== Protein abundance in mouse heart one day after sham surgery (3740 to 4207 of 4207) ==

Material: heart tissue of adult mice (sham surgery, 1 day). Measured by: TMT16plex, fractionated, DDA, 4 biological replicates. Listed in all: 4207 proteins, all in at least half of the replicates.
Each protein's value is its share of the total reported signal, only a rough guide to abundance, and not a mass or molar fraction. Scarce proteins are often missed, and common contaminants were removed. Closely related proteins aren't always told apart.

gene	description	share (ppm)
Poldip3	Polymerase delta-interacting protein 3	3
Mad1l1	Mitotic spindle assembly checkpoint protein MAD1	3
Pagr1a	PAXIP1-associated glutamate-rich protein 1A	3
Rcan1	Calcipressin-1	3
Herpud1	Homocysteine-responsive endoplasmic reticulum-resident ubiquitin-like domain member 1 protein	3
Synrg	Synergin gamma	3
Commd4	COMM domain-containing protein 4	3
Pawr	PRKC apoptosis WT1 regulator protein	3
F13b	Coagulation factor XIII B chain	3
Endod1	Endonuclease domain-containing 1 protein	3
Reps1	RalBP1-associated Eps domain-containing protein 1	3
Xrcc5	X-ray repair cross-complementing protein 5	3
Tmem259	Membralin	3
Sp100	Nuclear autoantigen Sp-100	3
Arhgap18	Rho GTPase-activating protein 18	3
Mapk9	Mitogen-activated protein kinase 9	2.9
Lrsam1	E3 ubiquitin-protein ligase LRSAM1	2.9
Trmt10c	tRNA methyltransferase 10 homolog C	2.9
Ca3	Carbonic anhydrase 3	2.9
Tbc1d10b	TBC1 domain family member 10B	2.9
Dock4	Dedicator of cytokinesis protein 4	2.9
Mybbp1a	Myb-binding protein 1A	2.9
Rpia	Ribose-5-phosphate isomerase	2.9
Polg	DNA polymerase subunit gamma-1	2.9
Pex6	Peroxisomal ATPase PEX6	2.9
Stk4	Serine/threonine-protein kinase 4	2.9
Prkcd	Protein kinase C delta type	2.9
Rhbdf1	Inactive rhomboid protein 1	2.9
Tapbpl	Tapasin-related protein	2.9
Pip4k2c	Phosphatidylinositol 5-phosphate 4-kinase type-2 gamma	2.9
Setd3	Actin-histidine N-methyltransferase	2.9
Mios	GATOR2 complex protein MIOS	2.9
Mto1	5-taurinomethyluridine-[tRNA] synthase subunit MTO1, mitochondrial	2.9
Mtif3	Translation initiation factor IF-3, mitochondrial	2.8
Loxl1	Lysyl oxidase homolog 1	2.8
Erbin	Erbin	2.8
Trak2	Trafficking protein, kinesin-binding 2	2.8
Gcat	2-amino-3-ketobutyrate coenzyme A ligase, mitochondrial	2.8
Gatc	Glutamyl-tRNA(Gln) amidotransferase subunit C, mitochondrial	2.8
Copz1	Coatomer subunit zeta-1	2.8
Polr2e	DNA-directed RNA polymerases I, II, and III subunit RPABC1	2.8
Lsamp	Limbic system-associated membrane protein	2.8
Galk2	N-acetylgalactosamine kinase	2.8
Mrtfb	Myocardin-related transcription factor B	2.8
Noct	Nocturnin	2.8
Tfip11	Tuftelin-interacting protein 11	2.8
Riox2	Ribosomal oxygenase 2	2.8
Tmed2	Transmembrane emp24 domain-containing protein 2	2.8
Sipa1	Signal-induced proliferation-associated protein 1	2.8
Map4k5	Mitogen-activated protein kinase kinase kinase kinase 5	2.8
Smim26	Gene model 561, (NCBI)	2.8
H1-1	Histone H1.1	2.8
Preb	Guanine nucleotide-exchange factor SEC12	2.8
Dmxl1	DmX-like protein 1	2.8
Atg7	Ubiquitin-like modifier-activating enzyme ATG7	2.8
Ripor1	Rho family-interacting cell polarization regulator 1	2.8
Acsm5	Acyl-coenzyme A synthetase ACSM5, mitochondrial	2.8
Znrf2	E3 ubiquitin-protein ligase ZNRF2	2.8
Cnpy3	Protein canopy homolog 3	2.8
Cept1	Choline/ethanolaminephosphotransferase 1	2.8
Uvrag	UV radiation resistance-associated protein	2.7
Gnb3	Guanine nucleotide-binding protein G(I)/G(S)/G(T) subunit beta-3	2.7
Mettl16	RNA N(6)-adenosine-methyltransferase METTL16	2.7
Msl1	Male-specific lethal 1 homolog	2.7
Lmod1	Leiomodin-1	2.7
Gna13	Guanine nucleotide-binding protein subunit alpha-13	2.7
Sbf1	Myotubularin-related protein 5	2.7
Sephs1	Selenide, water dikinase 1	2.7
Pfas	Phosphoribosylformylglycinamidine synthase	2.7
Akap5	A-kinase anchor protein 5	2.7
Adamtsl4	ADAMTS-like protein 4	2.7
Ankrd17	Ankyrin repeat domain-containing protein 17	2.7
Bin2	Bridging integrator 2	2.7
Smad1	Mothers against decapentaplegic homolog 1	2.7
Spon1	Spondin-1	2.7
Stard7	StAR-related lipid transfer protein 7, mitochondrial	2.7
Ttc4	Tetratricopeptide repeat protein 4	2.7
Gtf3c1	General transcription factor 3C polypeptide 1	2.7
Spp2	Secreted phosphoprotein 24	2.7
Mafk	Transcription factor MafK	2.7
Gba2	Non-lysosomal glucosylceramidase	2.7
Eif6	Eukaryotic translation initiation factor 6	2.7
Pgm2l1	Glucose 1,6-bisphosphate synthase	2.7
Josd2	Josephin-2	2.7
Dapk3	Death-associated protein kinase 3	2.6
Fndc3b	Fibronectin type III domain-containing protein 3B	2.6
Necap2	Adaptin ear-binding coat-associated protein 2	2.6
Sf1	Splicing factor 1	2.6
Cacfd1	Calcium channel flower homolog	2.6
Nudt13	NAD(P)H pyrophosphatase NUDT13, mitochondrial	2.6
Papss1	Bifunctional 3'-phosphoadenosine 5'-phosphosulfate synthase 1	2.6
Tbck	TBC domain-containing protein kinase-like protein	2.6
Lgals3	Galectin-3	2.6
Trappc11	Trafficking protein particle complex subunit 11	2.6
Papss2	Bifunctional 3'-phosphoadenosine 5'-phosphosulfate synthase 2	2.6
Aga	N(4)-(beta-N-acetylglucosaminyl)-L-asparaginase	2.6
Tbcd	Tubulin-specific chaperone D	2.6
Epb41l1	Band 4.1-like protein 1	2.6
Itih5	Inter-alpha-trypsin inhibitor heavy chain H5	2.6
Snap47	Synaptosomal-associated protein 47	2.6
Lage3	EKC/KEOPS complex subunit Lage3	2.6
Fbxl20	F-box/LRR-repeat protein 20	2.6
Tjap1	Tight junction-associated protein 1	2.6
Lancl1	Glutathione S-transferase LANCL1	2.6
Ankle2	Ankyrin repeat and LEM domain-containing protein 2	2.6
Crebbp	Histone lysine acetyltransferase CREBBP	2.6
Smtnl2	Smoothelin-like protein 2	2.6
Cherp	Calcium homeostasis endoplasmic reticulum protein	2.5
Slit3	Slit homolog 3 protein	2.5
Hmgcs1	Hydroxymethylglutaryl-CoA synthase, cytoplasmic	2.5
Urod	Uroporphyrinogen decarboxylase	2.5
Rbms2	RNA-binding motif, single-stranded-interacting protein 2	2.5
Tsc22d2	TSC22 domain family protein 2	2.5
Nck1	SH2/SH3 adapter protein Nck1	2.5
Trappc12	Trafficking protein particle complex subunit 12	2.5
Cdnf	Cerebral dopamine neurotrophic factor	2.5
Lnx2	Ligand of Numb protein X 2	2.5
Elp1	Elongator complex protein 1	2.5
Nbea	Neurobeachin	2.5
Amdhd2	N-acetylglucosamine-6-phosphate deacetylase	2.5
Rasal2	RAS protein activator-like 2	2.5
Parp10	Protein mono-ADP-ribosyltransferase PARP10	2.5
Cog3	Conserved oligomeric Golgi complex subunit 3	2.5
Mrpl10	Large ribosomal subunit protein uL10m	2.5
Fhit	Bis(5'-adenosyl)-triphosphatase	2.5
P2rx4	P2X purinoceptor 4	2.5
H1-5	Histone H1.5	2.5
Vps35l	VPS35 endosomal protein-sorting factor-like	2.5
Slc41a3	Solute carrier family 41 member 3	2.5
Vcpip1	Deubiquitinating protein VCPIP1	2.4
Arfgef1	Brefeldin A-inhibited guanine nucleotide-exchange protein 1	2.4
Senp7	Sentrin-specific protease 7	2.4
Dph2	2-(3-amino-3-carboxypropyl)histidine synthase subunit 2	2.4
Ankrd28	Serine/threonine-protein phosphatase 6 regulatory ankyrin repeat subunit A	2.4
Pctp	Phosphatidylcholine transfer protein	2.4
Zc3h4	Zinc finger CCCH domain-containing protein 4	2.4
Khdc4	KH homology domain-containing protein 4	2.4
Bcar1	Breast cancer anti-estrogen resistance protein 1	2.4
Sh3pxd2b	SH3 and PX domain-containing protein 2B	2.4
Card19	Caspase recruitment domain-containing protein 19	2.4
Kifap3	Kinesin-associated protein 3	2.4
Tmem106b	Transmembrane protein 106B	2.4
Stag1	Cohesin subunit SA-1	2.4
Cdk4	Cyclin-dependent kinase 4	2.4
Rufy3	Protein RUFY3	2.4
Adgrl2	Adhesion G protein-coupled receptor L2	2.3
Exoc6	Exocyst complex component 6	2.3
Ptar1	Protein prenyltransferase alpha subunit repeat-containing 1	2.3
Gmppa	Mannose-1-phosphate guanylyltransferase regulatory subunit alpha	2.3
Aox1	Aldehyde oxidase 1	2.3
Pik3c2b	Phosphatidylinositol-4-phosphate 3-kinase catalytic subunit type 2 beta	2.3
Gorasp1	Golgi reassembly-stacking protein 1	2.3
Cnot1	CCR4-NOT transcription complex subunit 1	2.3
Sash1	SAM and SH3 domain-containing protein 1	2.3
Washc4	WASH complex subunit 4	2.3
Tspan13	Tetraspanin-13	2.3
Mpp7	MAGUK p55 subfamily member 7	2.3
Ncbp1	Nuclear cap-binding protein subunit 1	2.3
Mettl2	tRNA N(3)-cytidine methyltransferase METTL2	2.3
Golim4	Golgi integral membrane protein 4	2.3
Tmem201	Transmembrane protein 201	2.3
Plekha5	Pleckstrin homology domain-containing, family A member 5	2.3
Mcm5	DNA replication licensing factor MCM5	2.3
Casp7	Caspase-7	2.3
Ppp1r9a	Protein phosphatase 1, regulatory subunit 9A	2.3
Cers4	Ceramide synthase 4	2.3
Pklr	Pyruvate kinase PKLR	2.3
Cd2ap	CD2-associated protein	2.3
Pggt1b	Geranylgeranyl transferase type-1 subunit beta	2.3
Ero1a	ERO1-like protein alpha	2.3
Def8	Differentially expressed in FDCP 8	2.3
Dock1	Dedicator of cytokinesis protein 1	2.3
Pcdh7	Protocadherin 7	2.3
Hgsnat	Heparan-alpha-glucosaminide N-acetyltransferase	2.3
Peak1	Inactive tyrosine-protein kinase PEAK1	2.3
P4ha2	Prolyl 4-hydroxylase subunit alpha-2	2.2
Otud7b	OTU domain-containing protein 7B	2.2
Tm9sf4	Transmembrane 9 superfamily member 4	2.2
Stim2	Stromal interaction molecule 2	2.2
Q91WD4	UPF0415 protein C7orf25 homolog	2.2
Osbpl3	Oxysterol-binding protein-related protein 3	2.2
Entpd5	Ectonucleoside triphosphate diphosphohydrolase 5	2.2
Capn5	Calpain-5	2.2
Plcd3	1-phosphatidylinositol 4,5-bisphosphate phosphodiesterase delta-3	2.2
Sos1	Son of sevenless homolog 1	2.2
Stam2	Signal transducing adapter molecule 2	2.2
Xab2	Pre-mRNA-splicing factor SYF1	2.2
Fbxo7	F-box only protein 7	2.2
Fam76b	Protein FAM76B	2.2
Parp14	Protein mono-ADP-ribosyltransferase PARP14	2.2
Sphk2	Sphingosine kinase 2	2.2
Fads3	Fatty acid desaturase 3	2.2
Zpr1	Zinc finger protein ZPR1	2.2
Pacs2	Phosphofurin acidic cluster sorting protein 2	2.2
Jagn1	Protein jagunal homolog 1	2.2
Smarca5	SWI/SNF-related matrix-associated actin-dependent regulator of chromatin subfamily A member 5	2.2
Ptpn1	Tyrosine-protein phosphatase non-receptor type 1	2.2
Csnk1a1	Casein kinase I isoform alpha	2.1
Gna12	Guanine nucleotide-binding protein subunit alpha-12	2.1
Emc6	ER membrane protein complex subunit 6	2.1
Galns	N-acetylgalactosamine-6-sulfatase	2.1
Arhgap27	Rho GTPase-activating protein 27	2.1
Camlg	Guided entry of tail-anchored proteins factor CAMLG	2.1
Mrps25	Small ribosomal subunit protein mS25	2.1
Trio	Triple functional domain protein	2.1
Gigyf2	GRB10-interacting GYF protein 2	2.1
C2cd5	C2 domain-containing protein 5	2.1
Ccdc97	Coiled-coil domain-containing protein 97	2.1
Agpat1	1-acyl-sn-glycerol-3-phosphate acyltransferase alpha	2.1
Rnf185	E3 ubiquitin-protein ligase RNF185	2.1
Rabep2	Rab GTPase-binding effector protein 2	2.1
Znf428	Zinc finger protein 428	2.1
Adam17	Disintegrin and metalloproteinase domain-containing protein 17	2.1
Marchf5	E3 ubiquitin-protein ligase MARCHF5	2.1
Uck2	Uridine-cytidine kinase 2	2.1
Kifc3	Kinesin-like protein KIFC3	2.1
Tnip1	TNFAIP3-interacting protein 1	2.1
Rsl1d1	Ribosomal L1 domain-containing protein 1	2.1
Washc5	WASH complex subunit 5	2
Nedd1	Protein NEDD1	2
Pi4k2a	Phosphatidylinositol 4-kinase type 2-alpha	2
Bltp3b	Bridge-like lipid transfer protein family member 3B	2
Usp30	Ubiquitin carboxyl-terminal hydrolase 30	2
Gimap1	GTPase IMAP family member 1	2
Serinc1	Serine incorporator 1	2
Adck5	Uncharacterized aarF domain-containing protein kinase 5	2
Vamp4	Vesicle-associated membrane protein 4	2
Rgl2	Ral guanine nucleotide dissociation stimulator-like 2	2
Q8R3Y5	Uncharacterized protein C19orf47 homolog	2
Dgka	Diacylglycerol kinase alpha	2
Gnai3	Guanine nucleotide-binding protein G(i) subunit alpha-3	2
Sfr1	Swi5-dependent recombination DNA repair protein 1 homolog	2
Rnf7	RING-box protein 2	2
Rab6b	Ras-related protein Rab-6B	2
Gtf3c5	General transcription factor 3C polypeptide 5	2
Kank1	KN motif and ankyrin repeat domains 1	2
Pdia5	Protein disulfide-isomerase A5	2
Fnbp1	Formin-binding protein 1	2
Dnajc30	DnaJ homolog subfamily C member 30, mitochondrial	1.9
Tor1b	Torsin-1B	1.9
Lrch3	DISP complex protein LRCH3	1.9
Pkp1	Plakophilin-1	1.9
Crtc3	CREB-regulated transcription coactivator 3	1.9
Tia1	Cytotoxic granule associated RNA binding protein TIA1	1.9
Cd109	CD109 antigen	1.9
Sh3bp5	SH3 domain-binding protein 5	1.9
Ap3s1	AP-3 complex subunit sigma-1	1.9
Itgav	Integrin alpha-V	1.9
Uhrf1bp1	UHRF1 (ICBP90)-binding protein 1	1.9
Arhgap5	Rho GTPase-activating protein 5	1.9
Dhx38	RNA helicase	1.9
Ube2f	NEDD8-conjugating enzyme UBE2F	1.9
Wdr59	GATOR2 complex protein WDR59	1.9
Fmod	Fibromodulin	1.9
Lifr	Leukemia inhibitory factor receptor	1.9
Jak1	Tyrosine-protein kinase JAK1	1.9
Efemp2	EGF-containing fibulin-like extracellular matrix protein 2	1.9
Dpp8	Dipeptidyl peptidase 8	1.9
Phykpl	5-phosphohydroxy-L-lysine phospho-lyase	1.9
Crlf3	Cytokine receptor-like factor 3	1.8
Hexa	Beta-hexosaminidase subunit alpha	1.8
Slc38a3	Sodium-coupled neutral amino acid transporter 3	1.8
Gosr2	Golgi SNAP receptor complex member 2	1.8
Pdzd2	PDZ domain-containing 2	1.8
Ppp4r1	Serine/threonine-protein phosphatase 4 regulatory subunit 1	1.8
Nup210	Nuclear pore membrane glycoprotein 210	1.8
Ccdc6	Coiled-coil domain-containing protein 6	1.8
Aqr	RNA helicase aquarius	1.8
Ppm1e	Protein phosphatase 1E	1.8
Tpmt	Thiopurine S-methyltransferase	1.8
Maneal	Glycoprotein endo-alpha-1,2-mannosidase-like protein	1.8
Tbk1	Serine/threonine-protein kinase TBK1	1.8
Etf1	Eukaryotic peptide chain release factor subunit 1	1.8
Cask	Peripheral plasma membrane protein CASK	1.8
Traf2	TNF receptor-associated factor 2	1.8
Vkorc1l1	Vitamin K epoxide reductase complex subunit 1-like protein 1	1.8
Nagpa	N-acetylglucosamine-1-phosphodiester alpha-N-acetylglucosaminidase	1.8
Focad	Focadhesin	1.8
Smarcc1	SWI/SNF complex subunit SMARCC1	1.8
Fhod1	FH1/FH2 domain-containing protein 1	1.7
Q9D9H8	Mitochondrial protein C2orf69 homolog	1.7
Proz	Vitamin K-dependent protein Z	1.7
Lemd3	Inner nuclear membrane protein Man1	1.7
Ankhd1	Ankyrin repeat and KH domain-containing 1	1.7
Prmt7	Protein arginine N-methyltransferase 7	1.7
Pdlim2	PDZ and LIM domain protein 2	1.7
Ncbp2	Nuclear cap-binding protein subunit 2	1.7
Ranbp10	Ran-binding protein 10	1.7
Itgb3	Integrin beta-3	1.7
Tdrd6	Tudor domain-containing protein 6	1.7
Wwp2	NEDD4-like E3 ubiquitin-protein ligase WWP2	1.7
Cog7	Conserved oligomeric Golgi complex subunit 7	1.6
Bop1	Ribosome biogenesis protein BOP1	1.6
Vps37a	Vacuolar protein sorting-associated protein 37A	1.6
Trmt5	tRNA (guanine(37)-N(1))-methyltransferase	1.6
Tmem100	Transmembrane protein 100	1.6
Mief2	Mitochondrial dynamics protein MID49	1.6
Atg2a	Autophagy-related protein 2 homolog A	1.6
Nbr1	Next to BRCA1 gene 1 protein	1.6
Gnb5	Guanine nucleotide-binding protein subunit beta-5	1.6
Ncor1	Nuclear receptor corepressor 1	1.6
Plpp7	Inactive phospholipid phosphatase 7	1.6
Samd4a	Protein Smaug homolog 1	1.6
Ppp1r14b	Protein phosphatase 1 regulatory subunit 14B	1.6
Mepce	7SK snRNA methylphosphate capping enzyme	1.6
Tubb3	Tubulin beta-3 chain	1.6
Pycr2	Pyrroline-5-carboxylate reductase 2	1.6
Rab31	Ras-related protein Rab-31	1.6
Phf24	PHD finger protein 24	1.6
Arhgap25	Rho GTPase-activating protein 25	1.6
Ube2g1	Ubiquitin-conjugating enzyme E2 G1	1.6
Rgs6	Regulator of G-protein signaling 6	1.6
Ankrd13a	Ankyrin repeat domain-containing protein 13A	1.6
Tut7	Terminal uridylyltransferase 7	1.5
Cdk16	Cyclin-dependent kinase 16	1.5
Sh3bp5l	SH3 domain-binding protein 5-like	1.5
Agtpbp1	Cytosolic carboxypeptidase 1	1.5
Znf830	Zinc finger protein 830	1.5
Skic2	Superkiller complex protein 2	1.5
Uckl1	Uridine-cytidine kinase-like 1	1.5
R3hcc1	R3H and coiled-coil domain-containing protein 1	1.5
Ttc12	Tetratricopeptide repeat protein 12	1.5
Ccnyl1	Cyclin-Y-like protein 1	1.5
Ctdp1	RNA polymerase II subunit A C-terminal domain phosphatase	1.5
Snx13	Sorting nexin-13	1.5
Ireb2	Iron-responsive element-binding protein 2	1.5
Sema7a	Semaphorin-7A	1.5
Mfsd1	Lysosomal dipeptide transporter MFSD1	1.5
Smarce1	SWI/SNF-related matrix-associated actin-dependent regulator of chromatin subfamily E member 1	1.5
Tm9sf1	Transmembrane 9 superfamily member 1	1.5
Bid	BH3-interacting domain death agonist	1.5
Nhsl2	NHS-like protein 2	1.5
Tle3	Transducin-like enhancer protein 3	1.5
Slc9a6	Sodium/hydrogen exchanger 6	1.5
Gga2	ADP-ribosylation factor-binding protein GGA2	1.5
Ppfia3	Liprin-alpha-3	1.5
Mrpl50	Large ribosomal subunit protein mL50	1.5
Smoc2	SPARC-related modular calcium-binding protein 2	1.4
Exosc10	Exosome complex component 10	1.4
Plxnb1	Plexin-B1	1.4
Arhgef11	Rho guanine nucleotide exchange factor (GEF) 11	1.4
Kif3b	Kinesin-like protein KIF3B	1.4
Tnik	Traf2 and NCK-interacting protein kinase	1.4
P3h3	Prolyl 3-hydroxylase 3	1.4
Leng1	Leukocyte receptor cluster member 1 homolog	1.4
Zhx2	Zinc fingers and homeoboxes protein 2	1.4
Herc1	HECT and RLD domain-containing E3 ubiquitin protein ligase family member 1	1.4
Miga2	Mitoguardin 2	1.4
Rnase4	Ribonuclease 4	1.4
Naa30	N-alpha-acetyltransferase 30	1.4
Cdk6	Cyclin-dependent kinase 6	1.4
Khk	Ketohexokinase	1.4
Snrpf	Small nuclear ribonucleoprotein F	1.4
Myo1e	Unconventional myosin-Ie	1.4
Rbx1	E3 ubiquitin-protein ligase RBX1	1.4
Napepld	N-acyl-phosphatidylethanolamine-hydrolyzing phospholipase D	1.4
Tfeb	Transcription factor EB	1.3
Tmem186	Transmembrane protein 186	1.3
Camp	Cathelicidin antimicrobial peptide	1.3
Inpp5j	Phosphatidylinositol 4,5-bisphosphate 5-phosphatase A	1.3
Ttc32	Tetratricopeptide repeat protein 32	1.3
Abca8b	ABC-type organic anion transporter ABCA8B	1.3
Aftph	Aftiphilin	1.3
Mcm2	DNA replication licensing factor MCM2	1.3
Rab5a	Ras-related protein Rab-5A	1.3
Bmpr2	Bone morphogenetic protein receptor type-2	1.3
Rbm6	RNA-binding motif protein 6	1.3
Pik3c2a	Phosphatidylinositol 4-phosphate 3-kinase C2 domain-containing subunit alpha	1.3
Evl	Ena/VASP-like protein	1.3
Slc43a3	Equilibrative nucleobase transporter 1	1.3
Osbpl11	Oxysterol-binding protein-related protein 11	1.3
Abtb2	Ankyrin repeat and BTB/POZ domain-containing protein 2	1.3
Dnajc16	DnaJ homolog subfamily C member 16	1.3
Nup188	Nucleoporin NUP188	1.3
Rab3a	Ras-related protein Rab-3A	1.3
Hectd4	HECT domain E3 ubiquitin protein ligase 4	1.3
Exoc6b	Exocyst complex component 6B	1.3
Twsg1	Twisted gastrulation protein homolog 1	1.2
Wdr7	WD repeat-containing protein 7	1.2
Aida	Axin interactor, dorsalization-associated protein	1.2
Mbl2	Mannose-binding protein C	1.2
Comp	Cartilage oligomeric matrix protein	1.2
Mta1	Metastasis-associated protein MTA1	1.2
Mfap1a	Microfibrillar-associated protein 1A	1.2
Papolg	Poly(A) polymerase gamma	1.2
Prdx6b	Peroxiredoxin-6	1.2
Heatr5a	HEAT repeat-containing protein 5A	1.2
Ankzf1	tRNA endonuclease ANKZF1	1.2
Ccdc102a	Coiled-coil domain-containing protein 102A	1.2
Mybphl	Myosin-binding protein H-like	1.1
Slc28a2	Sodium/nucleoside cotransporter 2	1.1
Kxd1	KxDL motif-containing protein 1	1.1
Rnf207	RING finger protein 207	1.1
Vps45	Vacuolar protein sorting-associated protein 45	1.1
Pex5	Peroxisomal targeting signal 1 receptor	1.1
Ppp4r2	Serine/threonine-protein phosphatase 4 regulatory subunit 2	1.1
Ccdc9	Coiled-coil domain-containing protein 9	1.1
Pja1	E3 ubiquitin-protein ligase Praja-1	1.1
Robo4	Roundabout homolog 4	1.1
Ppp1r9b	Neurabin-2	1.1
Ube4a	Ubiquitin conjugation factor E4 A	1.1
Nup107	Nuclear pore complex protein Nup107	1
Ppp2r3d	Serine/threonine-protein phosphatase 2A regulatory subunit B'' subunit delta	1
Txlng	Gamma-taxilin	1
Nup160	Nuclear pore complex protein Nup160	1
Pex1	Peroxisomal ATPase PEX1	1
Tbc1d22a	TBC1 domain family member 22A	1
Camsap2	Calmodulin-regulated spectrin-associated protein 2	1
Cog8	Conserved oligomeric Golgi complex subunit 8	1
Rcn3	Reticulocalbin-3	1
Llgl1	Lethal(2) giant larvae protein homolog 1	0.99
Scarf1	Scavenger receptor class F member 1	0.99
Tspan7	Tetraspanin-7	0.98
Tubgcp2	Gamma-tubulin complex component 2	0.97
Zw10	Centromere/kinetochore protein zw10 homolog	0.97
Mif4gd	MIF4G domain-containing protein	0.95
Irf2bpl	Probable E3 ubiquitin-protein ligase IRF2BPL	0.94
Sec63	Translocation protein SEC63 homolog	0.93
Scyl1	N-terminal kinase-like protein	0.93
Ntan1	Protein N-terminal asparagine amidohydrolase	0.93
Dph7	Diphthine methyltransferase	0.93
Gdpgp1	GDP-D-glucose phosphorylase 1	0.91
Aplp2	Amyloid beta precursor like protein 2	0.91
Map2k5	Dual specificity mitogen-activated protein kinase kinase 5	0.91
Phactr4	Phosphatase and actin regulator 4	0.9
Slc22a3	Solute carrier family 22 member 3	0.89
Eral1	GTPase Era, mitochondrial	0.87
Rab9a	Ras-related protein Rab-9A	0.85
Pcsk1n	ProSAAS	0.85
Eps8	Epidermal growth factor receptor kinase substrate 8	0.82
Mgme1	Mitochondrial genome maintenance exonuclease 1	0.8
Pter	N-acetyltaurine hydrolase	0.8
Dido1	Death-inducer obliterator 1	0.79
Cyb5d2	Neuferricin	0.79
Nelfcd	Negative elongation factor D	0.79
Aldh18a1	Delta-1-pyrroline-5-carboxylate synthase	0.78
Sptlc2	Serine palmitoyltransferase 2	0.78
Uqcc6	Ubiquinol-cytochrome c reductase complex assembly factor 6	0.75
Kng2	HMW kininogen-II	0.73
Zfand5	AN1-type zinc finger protein 5	0.72
Lpcat1	Lysophosphatidylcholine acyltransferase 1	0.71
Atl3	Atlastin-3	0.7
Bin1	Myc box-dependent-interacting protein 1	0.69
St3gal5	Lactosylceramide alpha-2,3-sialyltransferase	0.69
Rpl22l1	Ribosomal protein eL22-like 1	0.67
Pkn2	Serine/threonine-protein kinase N2	0.67
Znf330	Zinc finger protein 330	0.66
Zc3h11a	Zinc finger CCCH domain-containing protein 11A	0.66
Tp53bp1	TP53-binding protein 1	0.66
Psen1	Presenilin-1	0.65
Dach1	Dachshund homolog 1	0.64
Pcmtd2	Protein-L-isoaspartate O-methyltransferase domain-containing protein 2	0.64
Grn	Progranulin	0.64
Atp6v1h	V-type proton ATPase subunit H	0.64
Puf60	Poly(U)-binding-splicing factor PUF60	0.63
Htt	Huntingtin	0.62
Znf706	Zinc finger protein 706	0.62
Coro2b	Coronin-2B	0.58
Plod1	Procollagen-lysine,2-oxoglutarate 5-dioxygenase 1	0.58
Nf1	Neurofibromin	0.56
Psmf1	Proteasome inhibitor PI31 subunit	0.55
Gypa	Glycophorin-A	0.53
Kiaa2013	Uncharacterized protein KIAA2013	0.52
Nbeal1	Neurobeachin-like 1	0.49
Creld2	Protein disulfide isomerase Creld2	0.48
Wwc2	Protein WWC2	0.47
Syap1	Synapse-associated protein 1	0.46
Eif4ebp2	Eukaryotic translation initiation factor 4E-binding protein 2	0.43